Lipidome of human liver biopsies from bariatric surgery patients with nonalcoholic fatty liver disease

Liver biopsies were taken during bariatric surgery from adults with nonalcoholic fatty liver disease (NAFLD) and flash-frozen. Lipids were extracted and profiled by reversed-phase (CSH C18) liquid chromatography–mass spectrometry. NAFLD ranges from simple fat accumulation in hepatocytes (steatosis) to steatohepatitis with inflammation and fibrosis, and is closely tied to obesity and metabolic syndrome.

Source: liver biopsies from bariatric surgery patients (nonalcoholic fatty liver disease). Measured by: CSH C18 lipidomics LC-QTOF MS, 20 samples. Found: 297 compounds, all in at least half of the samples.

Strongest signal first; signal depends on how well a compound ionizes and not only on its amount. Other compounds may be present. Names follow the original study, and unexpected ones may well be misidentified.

- TG 52:2
- TG 52:3
- PC 34:2
- TG 52:4
- PC 36:4
- TG 50:1
- TG 50:2	detected in 19 of 20
- TG 54:3
- TG 54:4
- PC 34:1
- PC 36:2
- TG 50:3
- TG 54:5
- PC 36:3
- TG 54:2
- TG 52:1
- PC 38:4
- TG 48:1	detected in 19 of 20
- PE 38:4
- PC 38:6
- TG 48:2
- PC 38:5
- TG 51:2
- PC 36:5
- PE 38:6
- PC 32:1
- TG 52:5
- TG 54:6
- Palmitic acid
- TG 48:0
- TG 50:4
- TG 46:1
- PE 36:2
- PE 36:4
- SM 34:1;O2
- TG 53:3
- PE 34:2
- TG 53:2
- PC 32:0
- TG 51:3
- PC 38:3
- PI 18:0_20:4
- TG 49:1
- Linoleic acid
- CAR 18:1
- TG 48:3
- TG 56:5
- TG 56:6
- CAR 16:0
- SM 40:1;O2
- PC 40:6
- TG 51:1
- TG 56:7
- TG 49:2
- PC 36:1
- SM 42:1;O2
- TG 54:1
- CAR 18:2
- PC 40:7
- PC 34:3
- TG 46:0
- TG 46:2
- PC 40:5
- Cholesterol
- TG 53:4
- SM 42:2;O2
- SM 36:1;O2
- Cer 42:1;O2
- Cer 34:1;O2
- PC 35:2
- PE 36:3
- TG 50:0
- SM 36:2;O2
- SM 41:1;O2
- DG 34:2
- DG 34:1
- Cer 42:2;O2
- TG 18:1_18:2_20:3
- PC 30:0
- SM 38:1;O2
- TG 54:7
- Arachidonic acid
- Cer 40:1;O2
- TG 44:0
- DG 36:3
- PC 33:1
- TG 51:4
- TG 56:2
- TG 49:3
- DG 36:2
- LPC 16:0
- TG 44:1
- PE 36:1
- PC 33:2
- SM 34:0;O2
- Cer 41:1;O2
- TG 56:8
- PE O-36:5
- Cer 42:2
- PC O-32:1
- TG 16:1_18:2_18:3
- SM 42:2
- TG 53:1
- TG 48:4
- PE P-38:4 or PE O-38:5
- TG 53:5
- PC P-38:4 or PC O-38:5
- SM 42:3;O2
- PC O-32:0
- Cer 36:1;O2
- SM 40:2;O2
- TG 50:5
- PC O-36:4
- PC 34:0
- TG 58:2
- PC 32:2
- TG 16:0_18:1_22:0
- PI 34:2
- PE 34:1
- GlcCer 34:1;O2
- PC 35:3
- PC 35:1
- PE P-36:4 or PE O-36:5
- SM 36:0;O2
- TG 46:3
- Docosahexaenoic acid
- PC 37:4
- TG 55:3
- SM 32:1;O2
- TG 18:1_18:2_19:1
- SM 39:1;O2
- TG 58:6
- CE 18:2
- TG 58:4
- PE P-38:5 or PE O-38:6
- LPE 18:0
- SM 34:2;O2
- TG 55:2
- LPC 18:0
- DG 36:4
- TG 58:8
- TG 49:0
- DG 34:3
- SM 41:2;O2
- TG 18:1_18:1_22:5	detected in 19 of 20
- Myristic acid
- TG 52:6
- Oleic acid
- PC P-38:5 or PC O-38:6	detected in 17 of 20
- PC 40:4
- TG 44:2
- SM 33:1;O2
- SM 38:2;O2
- SM 37:1;O2
- PC 35:4
- SM 40:0;O2
- Linolenic acid
- TG 58:3
- TG 42:0
- Cer 40:2;O2
- Cer 38:1;O2
- PC O-38:4
- Cer 38:1
- TG 58:9
- PC P-32:1 or PC O-32:2
- CAR 14:1
- PC P-34:1 or PC O-34:2
- PC 33:0
- PC 39:6
- TG 18:1_18:2_22:0
- PC 34:4
- PC 31:0
- PC 37:5
- PC 38:2
- DG 36:1
- LPG 18:1
- Cer 34:2;O2
- PE O-34:2
- LPE 16:0
- PC P-40:6 or PC O-40:7
- TG 42:1
- CAR 18:3	detected in 19 of 20
- PC 37:3
- PE O-36:3
- Margaric acid
- Arachidic acid
- FA 20:1
- PC 40:8
- SM 42:0;O2
- CE 20:4
- CE 18:1
- DG 38:6
- CAR 14:2
- GlcCer 42:1;O2
- Palmitoleic acid
- PE O-36:2 or PE P-36:1
- Cer 39:1;O2
- SM 43:2;O2
- PC 38:7
- PC P-40:5 or PC O-40:6
- TG 55:1
- Lignoceric acid
- SM 38:0;O2
- GlcCer 42:2;O2
- TG 51:5
- FA 20:2
- Cer 40:0;O2
- TG 59:3	detected in 15 of 20
- CAR 12:0	detected in 19 of 20
- GlcCer 40:1;O2
- PE O-40:7
- LPE 20:4
- PE O-40:6 or PE P-40:5
- LPC 18:1
- PE P-36:1 or PE O-36:2
- TG 59:2	detected in 18 of 20
- Pentadecanoic acid
- PC O-34:0
- Eicosapentaenoic acid
- Cer 32:1;O2
- PE O-34:2 or PE P-34:1
- TG 58:10
- PC O-40:7
- Cer 43:1;O2
- PC P-40:4 or PC O-40:5
- CE 22:6
- CAR 8:0
- DG 36:5
- TG 46:4	detected in 19 of 20
- LPC 18:2
- TG 60:4
- DG 38:5
- PE O-40:4
- FA 17:1
- PC O-38:5
- SM 34:0	detected in 18 of 20
- PC 37:6	detected in 15 of 20
- CAR 10:1	detected in 19 of 20
- PC P-36:3 or PC O-36:4
- CAR 12:1
- CE 18:3
- LPC 20:4
- GlcCer 41:1;O2
- PE 38:2
- TG 40:0
- TG 42:2	detected in 19 of 20
- PC P-36:1 or PC O-36:2
- CAR 10:0
- PC P-42:4 or PC O-42:5
- Behenic acid
- Cer 42:0;O2
- PC P-34:0 or PC O-34:1
- SM 39:2;O2	detected in 15 of 20
- PC P-36:5 or PC O-36:6	detected in 11 of 20
- Nervonic acid
- PC P-38:2 or PC O-38:3	detected in 18 of 20
- SM 43:1;O2
- CE 16:1
- PC P-44:4 or PC O-44:5
- Myristoleic acid
- TG 50:6
- CE 20:5
- LPC 16:1
- PC P-38:3 or PC O-38:4
- LPE 22:6
- PC P-36:4 or PC O-36:5
- Dihomo-gamma-linolenic acid
- PC 42:10
- PC P-42:5 or PC O-42:6
- LPC 22:6
- CE 20:3	detected in 19 of 20
- Caprylic acid
- LPC 14:0	detected in 19 of 20
- PE O-38:3
- LPC 20:3
- PE O-38:6
- GlcCer 14:1;O2/20:0;O
- PC P-36:2 or PC O-36:3	detected in 10 of 20
- LPE 18:2
- LacCer 18:1;O2/24:1	detected in 10 of 20
- TG 62:2	detected in 13 of 20
- LPC 20:5
- SM 44:2;O2
- PC 37:2
- PE O-38:5
- Cerotic acid
- PC P-34:2 or PC O-34:3
- PC O-44:5 or PC P-44:4
- CE 16:0
- SM 32:0;O2
- PC O-34:2
- PC P-40:3 or PC O-40:4
- PC O-44:6	detected in 11 of 20
- SM 30:1;O2
- SM 32:2;O2
- SM 40:3;O2
- SM 36:3;O2	detected in 13 of 20

Triacylglycerols with 50–54 total acyl carbons and 1–4 double bonds, such as TG 52:2 and TG 52:3, lead the list. This fits the neutral-lipid droplets that accumulate in steatotic hepatocytes. Membrane phosphatidylcholines (PC 34:2, PC 36:4) also rank third and fifth, and phosphatidylethanolamines appear further down. Signal intensity in this kind of profiling also depends on how well each lipid class ionizes, so ranks across classes are approximate.